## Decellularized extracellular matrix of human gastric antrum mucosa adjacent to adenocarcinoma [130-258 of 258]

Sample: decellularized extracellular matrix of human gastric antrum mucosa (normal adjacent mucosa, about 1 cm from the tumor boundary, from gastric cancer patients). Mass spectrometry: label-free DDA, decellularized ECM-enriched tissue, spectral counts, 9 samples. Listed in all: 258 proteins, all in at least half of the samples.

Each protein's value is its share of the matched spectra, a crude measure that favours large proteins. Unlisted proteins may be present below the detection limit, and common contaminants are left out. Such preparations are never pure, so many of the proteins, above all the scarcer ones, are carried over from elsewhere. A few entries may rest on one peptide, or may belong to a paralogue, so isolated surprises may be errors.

130. RAC2 [P15153]	0.072%
131. HLA-DRB1 [P01911]	0.071%
132. LTF [P02788]	0.071%
133. PRDX1 [Q06830]	0.07%
134. ALDH3A2 [P51648]	0.07%
135. CNN1 [P51911]	0.069%
136. COL28A1 [Q2UY09]	0.068%
137. PDLIM7 [Q9NR12]	0.068%
138. TPSD1 [Q9BZJ3]	0.067%
139. H2AC20 [Q16777]	0.065%
140. RAB10 [P61026]	0.065%
141. DAD1 [P61803]	0.063%
142. CD44 [P16070]	0.062%
143. IGHV3-48 [P01763]	0.062%
144. PCBP1 [Q15365]	0.061%
145. TUFM [P49411]	0.061%
146. FCGBP [Q9Y6R7]	0.059%
147. SIGLEC16 [A6NMB1]	0.058%
148. RPS11 [P62280]	0.056%
149. OSTC [Q9NRP0]	0.055%
150. MYH9 [P35579]	0.055%
151. CLTC [Q00610]	0.054%
152. CP [P00450]	0.054%
153. TNS1 [Q9HBL0]	0.052%
154. B2M [P61769]	0.052%
155. MYADM [Q96S97]	0.05%
156. DEFA5 [Q01523]	0.05%
157. RPS15A [P62244]	0.048%
158. LPP [Q93052]	0.047%
159. CKMT1A [P12532]	0.047%
160. RACK1 [P63244]	0.046%
161. RALGAPA1 [Q6GYQ0]	0.046%
162. MYO1C [O00159]	0.046%
163. SYNGR2 [O43760]	0.046%
164. UQCRC1 [P31930]	0.046%
165. CDH1 [P12830]	0.045%
166. MFAP2 [P55001]	0.045%
167. IGKV3-20 [P01619]	0.044%
168. ACTG2 [P63267]	0.044%
169. MGST3 [O14880]	0.043%
170. COL5A3 [P25940]	0.043%
171. IGHV1-69 [P01742]	0.043%
172. MTCH2 [Q9Y6C9]	0.042%
173. RPS2 [P15880]	0.042%
174. TUBA4A [P68366]	0.041%
175. RPS8 [P62241]	0.041%
176. RPL6 [Q02878]	0.04%
177. MGST2 [Q99735]	0.039%
178. HSPB1 [P04792]	0.039%
179. TSPO [P30536]	0.038%
180. S100A8 [P05109]	0.038%
181. C4BPA [P04003]	0.038%
182. MT-CO2 [P00403]	0.038%
183. ATP5MG [O75964]	0.038%
184. DPYSL2 [Q16555]	0.037%
185. HSP90B1 [P14625]	0.037%
186. RAP1B [P61224]	0.035%
187. ADH1B [P00325]	0.035%
188. RPS9 [P46781]	0.035%
189. RPL18 [Q07020]	0.035%
190. CXCL12 [P48061]	0.035%
191. TMT1A [Q9H8H3]	0.034%
192. RPL27A [P46776]	0.034%
193. SCAMP4 [Q969E2]	0.034%
194. SCARB2 [Q14108]	0.033%
195. ITGA3 [P26006]	0.033%
196. COX4I1 [P13073]	0.033%
197. SYPL1 [Q16563]	0.033%
198. ARF4 [P18085]	0.032%
199. PTGES3 [Q15185]	0.032%
200. PCBP2 [Q15366]	0.032%
201. SEC61A1 [P61619]	0.032%
202. GAPDH [P04406]	0.031%
203. MT-ATP6 [P00846]	0.031%
204. ANXA13 [P27216]	0.031%
205. TNXB [P22105]	0.031%
206. ATP5F1A [P25705]	0.031%
207. COL4A5 [P29400]	0.03%
208. IGHA2 [P01877]	0.03%
209. RPL15 [P61313]	0.03%
210. THY1 [P04216]	0.03%
211. GNPNAT1 [Q96EK6]	0.03%
212. RPS16 [P62249]	0.029%
213. NDUFA11 [Q86Y39]	0.029%
214. SDHB [P21912]	0.028%
215. RPL7 [P18124]	0.028%
216. RPS12 [P25398]	0.028%
217. IGLV1-51 [P01701]	0.028%
218. COL8A1 [P27658]	0.027%
219. PLA2G2A [P14555]	0.026%
220. S100A11 [P31949]	0.026%
221. KATNA1 [O75449]	0.026%
222. PRDX4 [Q13162]	0.026%
223. STT3A [P46977]	0.025%
224. ATP2A2 [P16615]	0.025%
225. PLPP3 [O14495]	0.025%
226. PRKDC [P78527]	0.024%
227. FBLN2 [P98095]	0.024%
228. JCHAIN [P01591]	0.023%
229. RAC3 [P60763]	0.023%
230. CHST14 [Q8NCH0]	0.023%
231. RPS3A [P61247]	0.023%
232. COX5A [P20674]	0.023%
233. TMEM201 [Q5SNT2]	0.022%
234. RPL18A [Q02543]	0.022%
235. PFN1 [P07737]	0.022%
236. HM13 [Q8TCT9]	0.022%
237. DNAJB9 [Q9UBS3]	0.022%
238. HLA-DPA1 [P20036]	0.021%
239. FRY [Q5TBA9]	0.021%
240. PKM [P14618]	0.021%
241. RPS6 [P62753]	0.021%
242. LMNA [P02545]	0.019%
243. MICOS10 [Q5TGZ0]	0.019%
244. C1QC [P02747]	0.018%
245. TGFB1I1 [O43294]	0.018%
246. SURF4 [O15260]	0.017%
247. HNRNPU [Q00839]	0.017%
248. PLSCR1 [O15162]	0.017%
249. ITGA7 [Q13683]	0.017%
250. PLP2 [Q04941]	0.016%
251. LGALS1 [P09382]	0.016%
252. COX5B [P10606]	0.016%
253. IGLV1-50 [A0A075B6I6]	0.015%
254. GPNMB [Q14956]	0.015%
255. PGM5 [Q15124]	0.014%
256. ACTR2 [P61160]	0.014%
257. MCAM [P43121]	0.014%
258. COX7C [P15954]	0.013%